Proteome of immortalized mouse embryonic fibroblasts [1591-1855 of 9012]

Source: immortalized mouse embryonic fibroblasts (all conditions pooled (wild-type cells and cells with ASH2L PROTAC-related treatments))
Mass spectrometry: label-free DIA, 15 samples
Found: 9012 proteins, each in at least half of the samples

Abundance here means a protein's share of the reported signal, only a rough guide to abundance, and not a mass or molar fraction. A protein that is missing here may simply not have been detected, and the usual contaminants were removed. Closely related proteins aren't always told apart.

1591. Casp3 (Caspase-3) [87 ppm]
1592. Elp1 (Elongator complex protein 1) [87 ppm]
1593. Top1 (DNA topoisomerase 1) [87 ppm]
1594. Myo1e (Unconventional myosin-Ie) [87 ppm]
1595. Wdr4 (tRNA (guanine-N(7)-)-methyltransferase non-catalytic subunit WDR4) [87 ppm]
1596. Ghitm (Growth hormone-inducible transmembrane protein) [87 ppm]
1597. Acat3 (Acetyl-Coenzyme A acetyltransferase 3) [87 ppm]
1598. Hnrnpul2 (Heterogeneous nuclear ribonucleoprotein U-like protein 2) [87 ppm]
1599. Aacs (Acetoacetyl-CoA synthetase) [87 ppm]
1600. Ubfd1 (Ubiquitin domain-containing protein UBFD1) [87 ppm]
1601. Nemf (Ribosome quality control complex subunit NEMF) [87 ppm]
1602. Polr1d (DNA-directed RNA polymerases I and III subunit RPAC2) [86 ppm]
1603. Pcolce (Procollagen C-endopeptidase enhancer 1) [86 ppm]
1604. Ipo9 (Importin-9) [86 ppm]
1605. Plin3 (Perilipin-3) [86 ppm]
1606. Lrpap1 (Alpha-2-macroglobulin receptor-associated protein) [86 ppm]
1607. Ncor1 (Nuclear receptor corepressor 1) [86 ppm]
1608. Sf3b1 (Splicing factor 3B subunit 1) [86 ppm]
1609. Cops4 (COP9 signalosome complex subunit 4) [86 ppm]
1610. Ptgs2 (Prostaglandin G/H synthase 2) [86 ppm]
1611. Map2k1 (Dual specificity mitogen-activated protein kinase kinase 1) [86 ppm]
1612. Fam114a1 (Protein Noxp20) [86 ppm]
1613. Cep170b (Centrosomal protein of 170 kDa protein B) [86 ppm]
1614. Paip1 (Polyadenylate-binding protein-interacting protein 1) [86 ppm]
1615. Bpnt1 (3'(2'),5'-bisphosphate nucleotidase 1) [86 ppm]
1616. Csnk2a1 (Casein kinase II subunit alpha) [86 ppm]
1617. Nucb2 (Nucleobindin-2) [85 ppm]
1618. Pcmt1 (Protein-L-isoaspartate(D-aspartate) O-methyltransferase) [85 ppm]
1619. Ly6c1 (Lymphocyte antigen 6C1) [85 ppm]
1620. Wdfy2 (WD repeat and FYVE domain-containing protein 2) [85 ppm]
1621. Cops3 (COP9 signalosome complex subunit 3) [85 ppm]
1622. Smtn (Smoothelin) [85 ppm]
1623. Sec23ip (SEC23-interacting protein) [85 ppm]
1624. Sqor (Sulfide:quinone oxidoreductase, mitochondrial) [85 ppm]
1625. Ddah2 (Putative hydrolase DDAH2) [85 ppm]
1626. Znhit6 (Box C/D snoRNA protein 1) [85 ppm]
1627. Hnrnpll (Heterogeneous nuclear ribonucleoprotein L-like) [85 ppm]
1628. Umps (Uridine 5'-monophosphate synthase) [85 ppm]
1629. Flii (Protein flightless-1 homolog) [85 ppm]
1630. Srsf5 (Serine/arginine-rich splicing factor 5) [85 ppm]
1631. Nol6 (Nucleolar protein 6) [85 ppm]
1632. Adprh (ADP-ribosylhydrolase ARH1) [85 ppm]
1633. Htra2 (Serine protease HTRA2, mitochondrial) [85 ppm]
1634. Rnmt (mRNA cap guanine-N(7) methyltransferase) [85 ppm]
1635. Cul5 (Cullin-5) [85 ppm]
1636. Lsp1 (Lymphocyte-specific protein 1) [85 ppm]
1637. Lsm7 (U6 snRNA-associated Sm-like protein LSm7) [85 ppm]
1638. Pfdn4 (Prefoldin subunit 4) [85 ppm]
1639. Uchl3 (Ubiquitin carboxyl-terminal hydrolase isozyme L3) [85 ppm]
1640. Aven (Cell death regulator Aven) [85 ppm]
1641. Tm9sf2 (Transmembrane 9 superfamily member 2) [84 ppm]
1642. Mvk (Mevalonate kinase) [84 ppm]
1643. Ptpra (Receptor-type tyrosine-protein phosphatase alpha) [84 ppm]
1644. Edc4 (Enhancer of mRNA-decapping protein 4) [84 ppm]
1645. Por (NADPH--cytochrome P450 reductase) [84 ppm]
1646. Crk (Adapter molecule crk) [84 ppm]
1647. Ppp2ca (Serine/threonine-protein phosphatase 2A catalytic subunit alpha isoform) [84 ppm]
1648. Plxnb2 (Plexin-B2) [84 ppm]
1649. Iqgap3 (IQ motif containing GTPase activating protein 3) [84 ppm]
1650. Srcap (Snf2-related CREBBP activator protein) [84 ppm]
1651. Psme1 (Proteasome activator complex subunit 1) [84 ppm]
1652. Atxn2l (Ataxin-2-like protein) [84 ppm]
1653. Tjp2 (Tight junction protein 2) [84 ppm]
1654. Cd81 (CD81 antigen) [84 ppm]
1655. Tbce (Tubulin-specific chaperone E) [84 ppm]
1656. Dnph1 (5-hydroxymethyl-dUMP N-hydrolase) [84 ppm]
1657. Sh3kbp1 (SH3 domain-containing kinase-binding protein 1) [84 ppm]
1658. Igf2bp2 (Insulin-like growth factor 2 mRNA-binding protein 2) [83 ppm]
1659. Ndufc2 (NADH dehydrogenase [ubiquinone] 1 subunit C2) [83 ppm]
1660. Pdzd11 (PDZ domain-containing protein 11) [83 ppm]
1661. Rer1 (Protein RER1) [83 ppm]
1662. Nudcd1 (NudC domain-containing protein 1) [83 ppm]
1663. Spice1 (Spindle and centriole-associated protein 1) [83 ppm]
1664. Cstf3 (Cleavage stimulation factor subunit 3) [83 ppm]
1665. Snrpb2 (U2 small nuclear ribonucleoprotein B'') [83 ppm]
1666. Slc2a1 (Solute carrier family 2, facilitated glucose transporter member 1) [83 ppm]
1667. Xpo6 (Exportin-6) [83 ppm]
1668. Snx9 (Sorting nexin-9) [83 ppm]
1669. Htt (Huntingtin) [83 ppm]
1670. Mob4 (MOB-like protein phocein) [83 ppm]
1671. Gpx4 (Phospholipid hydroperoxide glutathione peroxidase GPX4) [83 ppm]
1672. Lsm6 (U6 snRNA-associated Sm-like protein LSm6) [83 ppm]
1673. Cog8 (Conserved oligomeric Golgi complex subunit 8) [83 ppm]
1674. Arhgap29 (Rho GTPase-activating protein 29) [83 ppm]
1675. Acsl3 (Fatty acid CoA ligase Acsl3) [83 ppm]
1676. Sumo1 (Small ubiquitin-related modifier 1) [83 ppm]
1677. Pnpt1 (Polyribonucleotide nucleotidyltransferase 1, mitochondrial) [83 ppm]
1678. Comt (Catechol O-methyltransferase) [83 ppm]
1679. Dctn5 (Dynactin subunit 5) [83 ppm]
1680. Rrm2 (Ribonucleoside-diphosphate reductase subunit M2) [82 ppm]
1681. Clcn5 (H(+)/Cl(-) exchange transporter 5) [82 ppm]
1682. Esyt2 (Extended synaptotagmin-2) [82 ppm]
1683. Ubxn1 (UBX domain-containing protein 1) [82 ppm]
1684. Tpp1 (Tripeptidyl-peptidase 1) [82 ppm]
1685. Cnpy4 (Protein canopy homolog 4) [82 ppm]
1686. Anapc2 (Anaphase-promoting complex subunit 2) [82 ppm]
1687. Coasy (Bifunctional coenzyme A synthase) [82 ppm]
1688. Q8C3W1 (Uncharacterized protein C1orf198 homolog) [82 ppm]
1689. Cav2 (Caveolin-2) [82 ppm]
1690. Cisd1 (CDGSH iron-sulfur domain-containing protein 1) [82 ppm]
1691. Epb41l3 (Band 4.1-like protein 3) [82 ppm]
1692. Top2b (DNA topoisomerase 2-beta) [82 ppm]
1693. Ndufab1 (Acyl carrier protein, mitochondrial) [81 ppm]
1694. Snta1 (Alpha-1-syntrophin) [81 ppm]
1695. Atxn7l3b (Ataxin-7-like protein 3B) [81 ppm]
1696. Mark3 (MAP/microtubule affinity-regulating kinase 3) [81 ppm]
1697. Gusb (Beta-glucuronidase) [81 ppm]
1698. Gpx7 (Glutathione peroxidase 7) [81 ppm]
1699. Xpo1 (Exportin-1) [81 ppm]
1700. Ccnt1 (Cyclin-T1) [81 ppm]
1701. Slc25a11 (Mitochondrial 2-oxoglutarate/malate carrier protein) [81 ppm]
1702. Sec62 (Translocation protein SEC62) [81 ppm]
1703. Gmppb (Mannose-1-phosphate guanylyltransferase catalytic subunit beta) [81 ppm]
1704. Afg3l1 (Mitochondrial inner membrane m-AAA protease component AFG3L1) [81 ppm]
1705. Derl1 (Derlin-1) [81 ppm]
1706. Cox17 (Cytochrome c oxidase copper chaperone) [81 ppm]
1707. Rap1gds1 (Rap1 GTPase-GDP dissociation stimulator 1) [81 ppm]
1708. Dap (Death-associated protein 1) [81 ppm]
1709. Ppp1r2 (Protein phosphatase inhibitor 2) [80 ppm]
1710. Maged2 (Melanoma-associated antigen D1) [80 ppm]
1711. Ctnnb1 (Catenin beta-1) [80 ppm]
1712. Smc3 (Structural maintenance of chromosomes protein 3) [80 ppm]
1713. Decr1 (2,4-dienoyl-CoA reductase [(3E)-enoyl-CoA-producing], mitochondrial) [80 ppm]
1714. Stat3 (Signal transducer and activator of transcription 3) [80 ppm]
1715. Wdr5 (WD repeat-containing protein 5) [80 ppm]
1716. Npm3 (Nucleoplasmin-3) [80 ppm]
1717. Eny2 (Transcription and mRNA export factor ENY2) [80 ppm]
1718. Acad9 (Complex I assembly factor ACAD9, mitochondrial) [80 ppm]
1719. Srp9 (Signal recognition particle 9 kDa protein) [80 ppm]
1720. Bsg (Basigin) [80 ppm]
1721. Polr2e (DNA-directed RNA polymerases I, II, and III subunit RPABC1) [80 ppm]
1722. Dhx38 (Pre-mRNA-splicing factor ATP-dependent RNA helicase PRP16) [80 ppm]
1723. Mfn1 (Mitofusin-1) [80 ppm]
1724. Rab35 (Ras-related protein Rab-35) [80 ppm]
1725. Map3k20 (Mitogen-activated protein kinase kinase kinase 20) [80 ppm]
1726. Klc2 (Kinesin light chain 2) [80 ppm]
1727. Lsm12 (Protein LSM12) [79 ppm]
1728. Uba6 (Ubiquitin-like modifier-activating enzyme 6) [79 ppm]
1729. Cbx1 (Chromobox protein homolog 1) [79 ppm]
1730. Ppp3cb (Serine/threonine-protein phosphatase 2B catalytic subunit beta isoform) [79 ppm]
1731. Pgp (Glycerol-3-phosphate phosphatase) [79 ppm]
1732. Eps15 (Epidermal growth factor receptor substrate 15) [79 ppm]
1733. Sh3glb1 (Endophilin-B1) [79 ppm]
1734. Nasp (Nuclear autoantigenic sperm protein) [79 ppm]
1735. Pgam5 (Serine/threonine-protein phosphatase PGAM5, mitochondrial) [79 ppm]
1736. Eif2a (Eukaryotic translation initiation factor 2A) [79 ppm]
1737. Nucb1 (Nucleobindin-1) [79 ppm]
1738. Nes (Nestin) [79 ppm]
1739. Adrm1 (Proteasomal ubiquitin receptor ADRM1) [79 ppm]
1740. Col6a1 (Collagen alpha-1(VI) chain) [79 ppm]
1741. Stk24 (Serine/threonine-protein kinase 24) [79 ppm]
1742. Fhod1 (FH1/FH2 domain-containing protein 1) [79 ppm]
1743. Ndufb5 (NADH dehydrogenase [ubiquinone] 1 beta subcomplex subunit 5, mitochondrial) [79 ppm]
1744. Acot1 (Acyl-coenzyme A thioesterase 1) [78 ppm]
1745. Ide (Insulin-degrading enzyme) [78 ppm]
1746. Kri1 (Protein KRI1 homolog) [78 ppm]
1747. Rasa2 (Ras GTPase-activating protein 2) [78 ppm]
1748. Emc1 (ER membrane protein complex subunit 1) [78 ppm]
1749. Srprb (Signal recognition particle receptor subunit beta) [78 ppm]
1750. Pabpn1 (Polyadenylate-binding protein 2) [78 ppm]
1751. Glod4 (Glyoxalase domain-containing protein 4) [78 ppm]
1752. Ppwd1 (Peptidylprolyl isomerase domain and WD repeat-containing protein 1) [78 ppm]
1753. Smc2 (Structural maintenance of chromosomes protein 2) [78 ppm]
1754. Hspb6 (Heat shock protein beta-6) [78 ppm]
1755. Ssbp1 (Single-stranded DNA-binding protein, mitochondrial) [78 ppm]
1756. Cyfip1 (Cytoplasmic FMR1-interacting protein 1) [78 ppm]
1757. Phf5a (PHD finger-like domain-containing protein 5A) [78 ppm]
1758. Tmem19 (Transmembrane protein 19) [78 ppm]
1759. Uprt (Uracil phosphoribosyltransferase homolog) [78 ppm]
1760. Bid (BH3-interacting domain death agonist) [78 ppm]
1761. Naa50 (N-alpha-acetyltransferase 50) [78 ppm]
1762. Ppp2r5e (Serine/threonine-protein phosphatase 2A 56 kDa regulatory subunit epsilon isoform) [77 ppm]
1763. Rab34 (Ras-related protein Rab-34) [77 ppm]
1764. Timm44 (Mitochondrial import inner membrane translocase subunit TIM44) [77 ppm]
1765. Kpna6 (Importin subunit alpha-7) [77 ppm]
1766. Abhd12 (Lysophosphatidylserine lipase ABHD12) [77 ppm]
1767. Ufd1 (Ubiquitin recognition factor in ER-associated degradation protein 1) [77 ppm]
1768. Cdk5rap2 (CDK5 regulatory subunit-associated protein 2) [77 ppm]
1769. Ezh2 (Histone-lysine N-methyltransferase EZH2) [77 ppm]
1770. Ago2 (Protein argonaute-2) [77 ppm]
1771. Ndufa10 (NADH dehydrogenase [ubiquinone] 1 alpha subcomplex subunit 10, mitochondrial) [77 ppm]
1772. Uchl1 (Ubiquitin carboxyl-terminal hydrolase isozyme L1) [77 ppm]
1773. Parp1 (Poly [ADP-ribose] polymerase 1) [77 ppm]
1774. Kank2 (KN motif and ankyrin repeat domain-containing protein 2) [77 ppm]
1775. Sf3b4 (Splicing factor 3B subunit 4) [77 ppm]
1776. Cops8 (COP9 signalosome complex subunit 8) [77 ppm]
1777. Adprs (ADP-ribosylhydrolase ARH3) [77 ppm]
1778. Cstf1 (Cleavage stimulation factor subunit 1) [77 ppm]
1779. Memo1 (Protein MEMO1) [77 ppm]
1780. Gak (Cyclin-G-associated kinase) [77 ppm]
1781. Fkbp7 (Peptidyl-prolyl cis-trans isomerase FKBP7) [76 ppm]
1782. Atp6v1g1 (V-type proton ATPase subunit G 1) [76 ppm]
1783. Hmgb3 (High mobility group protein B3) [76 ppm]
1784. Dctn1 (Dynactin subunit 1) [76 ppm]
1785. Cpsf6 (Cleavage and polyadenylation specificity factor subunit 6) [76 ppm]
1786. Abcg2 (Broad substrate specificity ATP-binding cassette transporter ABCG2) [76 ppm]
1787. Dnaaf5 (Dynein axonemal assembly factor 5) [76 ppm]
1788. Ephb4 (Ephrin type-B receptor 4) [76 ppm]
1789. Eef1e1 (Eukaryotic translation elongation factor 1 epsilon-1) [76 ppm]
1790. Sdf2 (Stromal cell-derived factor 2) [76 ppm]
1791. Nsun2 (RNA cytosine C(5)-methyltransferase NSUN2) [76 ppm]
1792. Safb2 (Scaffold attachment factor B2) [76 ppm]
1793. Luc7l2 (Putative RNA-binding protein Luc7-like 2) [76 ppm]
1794. Dut (Deoxyuridine 5'-triphosphate nucleotidohydrolase) [75 ppm]
1795. Mmp14 (Matrix metalloproteinase-14) [75 ppm]
1796. Esyt1 (Extended synaptotagmin-1) [75 ppm]
1797. Zbtb2 (Zinc finger and BTB domain containing 2) [75 ppm]
1798. Kif1b (Kinesin-like protein KIF1B) [75 ppm]
1799. Pfkm (ATP-dependent 6-phosphofructokinase, muscle type) [75 ppm]
1800. Polr1e (DNA-directed RNA polymerase I subunit RPA49) [75 ppm]
1801. Mettl13 (eEF1A lysine and N-terminal methyltransferase) [75 ppm]
1802. Snx6 (Sorting nexin-6) [75 ppm]
1803. Gar1 (H/ACA ribonucleoprotein complex subunit 1) [75 ppm]
1804. Oxsr1 (Serine/threonine-protein kinase OSR1) [75 ppm]
1805. Cyrib (CYFIP-related Rac1 interactor B) [75 ppm]
1806. Vamp8 (Vesicle-associated membrane protein 8) [75 ppm]
1807. Pdhx (Pyruvate dehydrogenase protein X component, mitochondrial) [75 ppm]
1808. Nptn (Neuroplastin) [75 ppm]
1809. Mcm7 (DNA replication licensing factor MCM7) [75 ppm]
1810. Snx4 (Sorting nexin-4) [75 ppm]
1811. Znrd2 (Protein ZNRD2) [75 ppm]
1812. Dctn3 (Dynactin subunit 3) [75 ppm]
1813. Triobp (TRIO and F-actin-binding protein) [75 ppm]
1814. Qki (KH domain-containing RNA-binding protein QKI) [75 ppm]
1815. Osbpl1a (Oxysterol-binding protein-related protein 1) [75 ppm]
1816. Nup188 (Nucleoporin NUP188) [75 ppm]
1817. Sec23b (Protein transport protein Sec23B) [75 ppm]
1818. Atg7 (Ubiquitin-like modifier-activating enzyme ATG7) [75 ppm]
1819. Ipo4 (Importin-4) [74 ppm]
1820. Dnajc10 (DnaJ homolog subfamily C member 10) [74 ppm]
1821. Rbms1 (RNA-binding motif, single-stranded-interacting protein 1) [74 ppm]
1822. Papss2 (Bifunctional 3'-phosphoadenosine 5'-phosphosulfate synthase 2) [74 ppm]
1823. Chd4 (Chromodomain-helicase-DNA-binding protein 4) [74 ppm]
1824. Wbp2 (WW domain-binding protein 2) [74 ppm]
1825. Ndufb11 (NADH dehydrogenase [ubiquinone] 1 beta subcomplex subunit 11, mitochondrial) [74 ppm]
1826. Naxe (NAD(P)H-hydrate epimerase) [74 ppm]
1827. Plpbp (Pyridoxal phosphate homeostasis protein) [74 ppm]
1828. Pakap (PALM2-AKAP2 fusion protein) [74 ppm]
1829. Xpot (Exportin-T) [74 ppm]
1830. Hadh (Hydroxyacyl-coenzyme A dehydrogenase, mitochondrial) [74 ppm]
1831. Naglu (Alpha-N-acetylglucosaminidase) [74 ppm]
1832. Cyp20a1 (Cytochrome P450 20A1) [74 ppm]
1833. Usp4 (Ubiquitin carboxyl-terminal hydrolase 4) [73 ppm]
1834. Plk1 (Serine/threonine-protein kinase PLK1) [73 ppm]
1835. Ehd4 (EH domain-containing protein 4) [73 ppm]
1836. Enah (Protein enabled homolog) [73 ppm]
1837. Dek (Protein DEK) [73 ppm]
1838. Dnm3 (Dynamin-3) [73 ppm]
1839. Ube2z (Ubiquitin-conjugating enzyme E2 Z) [73 ppm]
1840. Yap1 (Transcriptional coactivator YAP1) [73 ppm]
1841. Prune1 (Exopolyphosphatase PRUNE1) [73 ppm]
1842. Lamtor2 (Ragulator complex protein LAMTOR2) [73 ppm]
1843. Sart1 (U4/U6.U5 tri-snRNP-associated protein 1) [73 ppm]
1844. Rras (Ras-related protein R-Ras) [73 ppm]
1845. Ndufa13 (NADH dehydrogenase [ubiquinone] 1 alpha subcomplex subunit 13) [73 ppm]
1846. Ptpn11 (Tyrosine-protein phosphatase non-receptor type 11) [73 ppm]
1847. Ap1m1 (AP-1 complex subunit mu-1) [72 ppm]
1848. Nln (Neurolysin, mitochondrial) [72 ppm]
1849. Rhog (Rho-related GTP-binding protein RhoG) [72 ppm]
1850. Acadvl (Very long-chain specific acyl-CoA dehydrogenase, mitochondrial) [72 ppm]
1851. Lgmn (Legumain) [72 ppm]
1852. Tmem167a (Protein kish-A) [72 ppm]
1853. Cavin3 (Caveolae-associated protein 3) [72 ppm]
1854. Ubap2 (Ubiquitin-associated protein 2) [72 ppm]
1855. Ncstn (Nicastrin) [72 ppm]